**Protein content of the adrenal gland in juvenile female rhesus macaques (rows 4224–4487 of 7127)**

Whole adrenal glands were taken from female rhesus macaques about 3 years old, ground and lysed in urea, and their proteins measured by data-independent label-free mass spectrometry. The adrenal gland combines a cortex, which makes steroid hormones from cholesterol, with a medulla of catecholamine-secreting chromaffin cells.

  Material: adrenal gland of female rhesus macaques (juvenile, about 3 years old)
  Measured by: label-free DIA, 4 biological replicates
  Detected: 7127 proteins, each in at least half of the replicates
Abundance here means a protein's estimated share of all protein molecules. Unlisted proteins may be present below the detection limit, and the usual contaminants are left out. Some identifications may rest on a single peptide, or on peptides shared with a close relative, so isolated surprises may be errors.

  UFSP2 – Ufm1-specific protease 2 — 8.6 ppm
  FMNL2 – Formin like 2 — 8.6 ppm
  TRIOBP – TRIO and F-actin binding protein — 8.6 ppm
  A0A1D5RE25 — 8.6 ppm
  EGK_01337 – Integrator complex subunit 3 — 8.6 ppm
  SLAIN2 – SLAIN motif family member 2 — 8.6 ppm
  EGK_07678 – DENN domain-containing protein 4C — 8.6 ppm, seen in 3 of 4
  STAG1 – Cohesin subunit SA — 8.6 ppm
  AQP11 – Aquaporin — 8.6 ppm
  A0A1D5QUY2 — 8.6 ppm, seen in 3 of 4
  CAV1 – Caveolin-1 — 8.6 ppm
  F6Z7B1 — 8.6 ppm, seen in 3 of 4
  TSPAN9 – Tetraspanin-9 — 8.6 ppm
  UBAC1 – UBA domain containing 1 — 8.6 ppm
  TYW3 – tRNA wybutosine-synthesizing protein 3 homolog — 8.6 ppm, seen in 3 of 4
  NUP153 – Nuclear pore complex protein Nup153 — 8.6 ppm
  SNX4 – Sorting nexin-4 — 8.6 ppm
  A0A1D5QA16 — 8.6 ppm
  F7G828 — 8.6 ppm
  C1GALT1C1 – C1GALT1-specific chaperone 1 — 8.5 ppm
  A0A1D5RCN9 — 8.5 ppm
  F7GGT6 — 8.5 ppm, seen in 3 of 4
  A0A1D5QKI2 — 8.5 ppm, seen in 3 of 4
  SCAMP1 – Secretory carrier-associated membrane protein — 8.5 ppm
  F7BM73 — 8.5 ppm
  MRPS9 – Small ribosomal subunit protein uS9m — 8.5 ppm
  HBS1L – HBS1-like protein — 8.5 ppm
  EGK_18661 – Mammalian defensins domain-containing protein — 8.5 ppm, seen in 2 of 4
  SPTLC2 – serine C-palmitoyltransferase — 8.5 ppm
  SGCE – Epsilon-sarcoglycan — 8.5 ppm
  EGK_13136 – Transcription factor 25 — 8.5 ppm
  F7BID8 — 8.5 ppm
  HERC4 – Probable E3 ubiquitin-protein ligase HERC4 — 8.5 ppm
  CDC40 – Pre-mRNA-processing factor 17 — 8.5 ppm
  A0A1D5QZ30 — 8.5 ppm
  NUP214 – Nuclear pore complex protein Nup214 — 8.5 ppm
  S100B – Protein S100 — 8.5 ppm
  A0A1D5R216 — 8.5 ppm
  LRG1 – Leucine rich alpha-2-glycoprotein 1 — 8.5 ppm, seen in 2 of 4
  EGK_14128 – Zinc finger C3HC-type containing 1 — 8.5 ppm
  XRN1 – 5'-3' exoribonuclease 1 — 8.5 ppm
  AGPAT5 – 1-acyl-sn-glycerol-3-phosphate acyltransferase epsilon — 8.5 ppm
  EXOSC5 – Exosome complex component RRP46 — 8.5 ppm
  DFFA – DNA fragmentation factor subunit alpha — 8.5 ppm
  CNOT3 – CCR4-NOT transcription complex subunit 3 — 8.5 ppm, seen in 3 of 4
  MTMR1 – phosphatidylinositol-3,5-bisphosphate 3-phosphatase — 8.5 ppm, seen in 3 of 4
  ASAH1 – Acid ceramidase — 8.5 ppm, seen in 3 of 4
  PRRC2A – Protein PRRC2A — 8.5 ppm
  KIF3A – Kinesin-like protein — 8.5 ppm
  PPL – Periplakin — 8.5 ppm
  EGK_18863 – Transforming acidic coiled-coil-containing protein C-terminal domain-containing protein — 8.5 ppm
  ASMTL – N-acetylserotonin O-methyltransferase-like protein isoform 1 — 8.5 ppm
  NMD3 – 60S ribosomal export protein NMD3 — 8.4 ppm
  EGK_12364 – Transducin beta-like protein 3 — 8.4 ppm
  NDUFA1 – NADH dehydrogenase [ubiquinone] 1 alpha subcomplex subunit 1 — 8.4 ppm
  MYO3A – Myosin-IIIa — 8.4 ppm, seen in 3 of 4
  BAZ1B – Tyrosine-protein kinase BAZ1B — 8.4 ppm
  PLRG1 – Pleiotropic regulator 1 — 8.4 ppm
  ARMCX3 – Armadillo repeat-containing X-linked protein 3 — 8.4 ppm
  RABEPK – Rab9 effector protein with kelch motifs — 8.4 ppm
  TBCC – Tubulin-specific chaperone C — 8.4 ppm
  STK3 – Serine/threonine-protein kinase 3 — 8.4 ppm
  A0A1D5QLY0 — 8.4 ppm
  TGFBRAP1 – Transforming growth factor beta receptor associated protein 1 — 8.4 ppm
  PNPLA6 – lysophospholipase — 8.4 ppm
  ERLEC1 – Endoplasmic reticulum lectin — 8.4 ppm
  A0A1D5RHL0 — 8.4 ppm
  SNX13 – Sorting nexin 13 — 8.4 ppm
  ERAL1 – GTPase Era, mitochondrial — 8.4 ppm
  TMEM87A – Transmembrane protein 87A — 8.4 ppm
  WIPF2 – WAS/WASL-interacting protein family member 2 — 8.4 ppm
  SLC44A1 – Choline transporter-like protein — 8.4 ppm
  EGK_15318 – mitogen-activated protein kinase kinase kinase — 8.4 ppm, seen in 3 of 4
  OXSM – 3-oxoacyl-[acyl-carrier-protein] synthase, mitochondrial — 8.4 ppm
  MMGT1 – Membrane magnesium transporter — 8.4 ppm, seen in 3 of 4
  EGK_12985 – L-fucose kinase — 8.4 ppm
  F7ALL1 — 8.4 ppm
  TMTC3 – Protein O-mannosyl-transferase TMTC3 — 8.3 ppm
  RAB43 – Pre-mRNA-splicing factor ISY1 homolog — 8.3 ppm
  EGK_07995 – Esterase OVCA2 — 8.3 ppm
  SMCHD1 – Structural maintenance of chromosomes flexible hinge domain-containing protein 1 — 8.3 ppm
  TRIM21 – E3 ubiquitin-protein ligase TRIM21 — 8.3 ppm
  MPO – Myeloperoxidase — 8.3 ppm
  F7AL21 — 8.3 ppm
  DDX41 – Probable ATP-dependent RNA helicase DDX41 — 8.3 ppm, seen in 3 of 4
  EGK_05023 – EARP and GARP complex-interacting protein 1 — 8.3 ppm
  LIG4 – DNA ligase — 8.3 ppm, seen in 3 of 4
  MAN1B1 – alpha-1,2-Mannosidase — 8.3 ppm, seen in 3 of 4
  PET117 – Cytochrome c oxidase assembly factor-like — 8.3 ppm, seen in 3 of 4
  CD93 – Complement component C1q receptor — 8.3 ppm
  F6W1N3 — 8.3 ppm, seen in 3 of 4
  A0A1D5R039 — 8.3 ppm, seen in 3 of 4
  KIAA1462 – Junctional cadherin 5 associated — 8.3 ppm
  F7ACM0 — 8.3 ppm, seen in 3 of 4
  CEBPB – CCAAT/enhancer-binding protein — 8.3 ppm
  ASPSCR1 – Tether containing UBX domain for GLUT4 — 8.3 ppm
  RNF114 – E3 ubiquitin-protein ligase RNF114 — 8.3 ppm
  A0A1D5QCF9 — 8.3 ppm
  SLC39A10 – Solute carrier family 39 member 10 — 8.3 ppm
  F7HS59 – Uncharacterized protein — 8.3 ppm, seen in 3 of 4
  SMTN – Smoothelin — 8.2 ppm
  ARRB1 – Beta-arrestin-1 — 8.2 ppm
  ACACB – acetyl-CoA carboxylase — 8.2 ppm
  PTPN12 – Tyrosine-protein phosphatase non-receptor type 12 — 8.2 ppm
  PIP4K2C – Phosphatidylinositol 5-phosphate 4-kinase type-2 gamma — 8.2 ppm
  TFB1M – rRNA adenine N(6)-methyltransferase — 8.2 ppm
  CSTF3 – Cleavage stimulation factor subunit 3 — 8.2 ppm
  ESAM – Endothelial cell-selective adhesion molecule — 8.2 ppm, seen in 3 of 4
  A0A1D5QFZ0 — 8.2 ppm
  EGK_20166 – Uroporphyrinogen-III synthase — 8.2 ppm
  LOC695267 – Supervillin — 8.2 ppm
  BRD1 – Bromodomain containing 1 — 8.2 ppm
  CNOT10 – CCR4-NOT transcription complex subunit 10 — 8.2 ppm
  XAB2 – Pre-mRNA-splicing factor SYF1 — 8.2 ppm
  SYVN1 – E3 ubiquitin-protein ligase synoviolin — 8.2 ppm
  A0A1D5Q9I3 — 8.2 ppm
  BCL7C – BAF chromatin remodeling complex subunit BCL7C — 8.2 ppm, seen in 3 of 4
  MTRF1L – Peptide chain release factor 1-like, mitochondrial — 8.2 ppm
  C6 – Complement component C6 — 8.2 ppm
  DCAF7 – DDB1- and CUL4-associated factor 7 — 8.2 ppm
  TRAPPC11 – Trafficking protein particle complex subunit 11 — 8.1 ppm
  NCDN – Neurochondrin — 8.1 ppm
  RALBP1 – RalA-binding protein 1 — 8.1 ppm, seen in 3 of 4
  CFD – Complement factor D — 8.1 ppm
  NUP210 – Nuclear pore membrane glycoprotein 210 — 8.1 ppm
  BTN3A3 – RING-type E3 ubiquitin transferase — 8.1 ppm
  MOXD1 – DBH-like monooxygenase protein 1 — 8.1 ppm
  ACOX2 – Acyl-coenzyme A oxidase — 8.1 ppm
  A0A1D5Q693 — 8.1 ppm
  C17orf61 – Transmembrane protein 256 — 8.1 ppm, seen in 3 of 4
  EGK_14004 – DUF4097 domain-containing protein — 8.1 ppm
  CPXM2 – Inactive carboxypeptidase-like protein X2 — 8.1 ppm
  CYBC1 – Essential for reactive oxygen species protein — 8.1 ppm
  GOLGA4 – Golgin subfamily A member 4 isoform 1 — 8.1 ppm
  REPS1 – RALBP1 associated Eps domain containing 1 — 8.1 ppm
  URI1 – Protein NNX3 — 8.1 ppm
  YLPM1 – YLP motif-containing protein 1 — 8.1 ppm
  F12 – Coagulation factor XII — 8.1 ppm
  MEAF6 – Chromatin modification-related protein MEAF6 — 8.1 ppm, seen in 3 of 4
  SERINC3 – Serine incorporator 3 — 8.1 ppm, seen in 3 of 4
  A0A1D5QDZ5 — 8.1 ppm
  F7A560 — 8.1 ppm, seen in 3 of 4
  F7GTV9 — 8 ppm, seen in 3 of 4
  RCOR1 – REST corepressor 1 — 8 ppm
  EGK_04169 – Glycolipid transfer protein — 8 ppm, seen in 3 of 4
  F6XLX1 — 8 ppm
  CATSPERG – Cation channel sperm associated auxiliary subunit gamma — 8 ppm, seen in 3 of 4
  EGK_00223 – Mannan-binding lectin serine protease 2 — 8 ppm
  EGK_01587 – Serine/threonine-protein kinase MRCK alpha — 8 ppm
  EGK_15403 – Golgi-associated PDZ and coiled-coil motif-containing protein — 8 ppm
  DDX18 – ATP-dependent RNA helicase — 8 ppm
  F7G7E9 — 8 ppm, seen in 3 of 4
  ATXN2 – Ataxin 2 — 8 ppm
  GPAM – Glycerol-3-phosphate acyltransferase 1, mitochondrial — 8 ppm
  NIBAN1 – Niban apoptosis regulator 1 — 8 ppm
  EXOSC8 – Exosome complex component RRP43 — 8 ppm
  CDC42EP4 – CDC42 effector protein 4 — 8 ppm
  CDC16 – Cell division cycle 16 — 8 ppm, seen in 3 of 4
  EGK_10584 – Small ribosomal subunit protein uS12m — 8 ppm
  TAPT1 – Transmembrane anterior posterior transformation 1 — 8 ppm
  OSBPL8 – Oxysterol-binding protein — 8 ppm
  PSMD10 – 26S proteasome non-ATPase regulatory subunit 10 — 8 ppm
  TRIM32 – E3 ubiquitin-protein ligase TRIM32 — 8 ppm, seen in 3 of 4
  DOCK11 – Dedicator of cytokinesis 11 — 8 ppm
  A0A1D5Q8T8 — 8 ppm
  F7CVA5 — 7.9 ppm
  CHD1 – Chromodomain helicase DNA binding protein 1 — 7.9 ppm
  EGK_10361 – GATA-type domain-containing protein — 7.9 ppm, seen in 3 of 4
  POLR1B – Tubulin--tyrosine ligase — 7.9 ppm, seen in 3 of 4
  RABGEF1 – Rab5 GDP/GTP exchange factor — 7.9 ppm
  NT5C – 5'(3')-deoxyribonucleotidase, cytosolic type — 7.9 ppm
  F6RYI5 — 7.9 ppm
  CLGN – Calmegin — 7.9 ppm
  ADGRA2 – Adhesion G protein-coupled receptor A2 — 7.9 ppm, seen in 3 of 4
  IVNS1ABP – Influenza virus NS1A-binding protein — 7.9 ppm
  LYRM9 – LYR motif containing 9 — 7.9 ppm
  REXO4 – RNA exonuclease 4 — 7.9 ppm
  PITPNM1 – Membrane-associated phosphatidylinositol transfer protein 1 isoform a — 7.9 ppm
  RAB30 – Ras-related protein Rab-30 — 7.9 ppm
  BRAT1 – BRCA1 associated ATM activator 1 — 7.9 ppm
  TTC17 – Tetratricopeptide repeat protein 17 — 7.9 ppm, seen in 3 of 4
  RAB12 – Ras-related protein Rab-12 — 7.9 ppm
  CNOT2 – CCR4-NOT transcription complex subunit 2 — 7.9 ppm
  A0A1D5QN10 — 7.9 ppm
  HINT3 – Adenosine 5'-monophosphoramidase HINT3 — 7.9 ppm
  F6QTW0 — 7.9 ppm
  MTPAP – Mitochondrial poly(A) polymerase — 7.9 ppm
  MYO1F – Myosin IF — 7.9 ppm
  POLR2K – DNA-directed RNA polymerases I, II, and III subunit RPABC4 — 7.9 ppm
  LPIN1 – phosphatidate phosphatase — 7.9 ppm
  CTSS – Cathepsin K — 7.9 ppm
  ORMDL1 – ORM1-like protein — 7.9 ppm
  KIF3B – Kinesin-like protein — 7.9 ppm
  A0A1D5R0F8 — 7.8 ppm, seen in 3 of 4
  ANKLE2 – Ankyrin repeat and LEM domain-containing protein 2 — 7.8 ppm
  THG1L – tRNA(His) guanylyltransferase — 7.8 ppm, seen in 3 of 4
  F6WHG3 — 7.8 ppm
  A0A1D5QAL8 – Probable ATP-dependent RNA helicase DDX56 — 7.8 ppm, seen in 3 of 4
  EGK_03210 – Arylsulfatase A — 7.8 ppm, seen in 3 of 4
  PHF2 – Lysine-specific demethylase PHF2 — 7.8 ppm
  A0A1D5QX22 — 7.8 ppm
  A0A1D5QK00 — 7.8 ppm
  AHCTF1 – AT-hook containing transcription factor 1 — 7.8 ppm
  PCMTD1 – Protein-L-isoaspartate O-methyltransferase domain-containing protein 1 — 7.8 ppm
  DTYMK – Thymidylate kinase — 7.8 ppm
  ELF2 – E74 like ETS transcription factor 2 — 7.8 ppm, seen in 2 of 4
  XPO5 – Exportin-5 — 7.8 ppm
  AQR – RNA helicase aquarius — 7.8 ppm, seen in 3 of 4
  RSRC1 – Arginine and serine rich coiled-coil 1 — 7.8 ppm
  CUL4A – Cullin-4A — 7.8 ppm
  ALG8 – Alpha-1,3-glucosyltransferase — 7.8 ppm, seen in 3 of 4
  A0A1D5RL12 — 7.8 ppm
  EGK_04242 – Serine/threonine-protein kinase TAO3 — 7.8 ppm
  GPR89A – G protein-coupled receptor 89A — 7.8 ppm
  RAP2B – Ras-related protein Rap-2 — 7.8 ppm
  EGK_07620 – BAG family molecular chaperone regulator 1 — 7.8 ppm
  PPWD1 – Peptidylprolyl isomerase domain and WD repeat-containing protein 1 — 7.8 ppm
  LPCAT2 – Lysophosphatidylcholine acyltransferase 2 — 7.8 ppm
  VTI1B – Vesicle transport through interaction with t-SNAREs 1B — 7.8 ppm
  ITLN1 – Intelectin 1 — 7.8 ppm
  QSOX2 – Sulfhydryl oxidase — 7.8 ppm
  DIS3L2 – DIS3-like exonuclease 2 — 7.8 ppm
  DHRS11 – Dehydrogenase/reductase SDR family member 11 — 7.8 ppm
  CEP104 – Centrosomal protein of 104 kDa — 7.8 ppm
  LOC714514 – Complement C3 — 7.7 ppm
  APH1A – Gamma-secretase subunit APH-1 — 7.7 ppm
  SCAF4 – SR-related CTD associated factor 4 — 7.7 ppm, seen in 3 of 4
  EI24 – EI24 autophagy associated transmembrane protein — 7.7 ppm
  MSH2 – DNA mismatch repair protein — 7.7 ppm
  GUCY1A2 – Guanylate cyclase soluble subunit alpha-2 — 7.7 ppm
  ARB2A – ARB2 cotranscriptional regulator A — 7.7 ppm
  GLT8D1 – Glycosyltransferase 8 domain-containing protein 1 — 7.7 ppm
  NUDT8 – Nucleoside diphosphate-linked moiety X motif 8, mitochondrial — 7.7 ppm
  SGPP1 – Sphingosine-1-phosphate phosphatase 1 — 7.7 ppm, seen in 3 of 4
  EGK_00472 – Protein 4.1 — 7.7 ppm
  A0A1D5Q730 — 7.7 ppm
  RNF40 – E3 ubiquitin protein ligase — 7.7 ppm
  FAM8A1 – Family with sequence similarity 8 member A1 — 7.7 ppm, seen in 3 of 4
  G7NPB7 — 7.7 ppm
  A0A1D5RJM0 — 7.7 ppm, seen in 3 of 4
  A0A1D5QTZ4 — 7.7 ppm
  ZC3H11A – Zinc finger CCCH domain-containing protein 11A — 7.7 ppm
  EGK_11346 – Golgin B1 — 7.7 ppm
  A0A1D5QJ12 — 7.7 ppm
  PSMB10 – Proteasome subunit beta — 7.7 ppm
  ITGAE – Nuclear cap-binding protein subunit 3 — 7.7 ppm
  ROCK2 – Rho-associated protein kinase — 7.7 ppm
  ATM – Serine-protein kinase ATM — 7.7 ppm, seen in 3 of 4
  A0A1D5RJA5 — 7.7 ppm
  ARSB – Arylsulfatase B — 7.7 ppm
  DPYD – Dihydropyrimidine dehydrogenase [NADP(+)] — 7.7 ppm
  EGK_10190 – tRNA (guanine(26)-N(2))-dimethyltransferase — 7.7 ppm
  CMTR1 – Cap-specific mRNA (nucleoside-2'-O-)-methyltransferase 1 — 7.6 ppm, seen in 3 of 4
  I0FV76 — 7.6 ppm
  CFP – Properdin — 7.6 ppm
  RBBP5 – Retinoblastoma-binding protein 5 — 7.6 ppm
  DDX47 – RNA helicase — 7.6 ppm
  C11H12orf57 – Protein C10 — 7.6 ppm
  CD276 – CD276 antigen — 7.6 ppm
  A0A1D5R2D6 — 7.6 ppm
  STRIP1 – Striatin-interacting protein 1 — 7.6 ppm
  A0A1D5QZ39 — 7.6 ppm
  CPD – Carboxypeptidase D — 7.6 ppm
  F7C564 — 7.6 ppm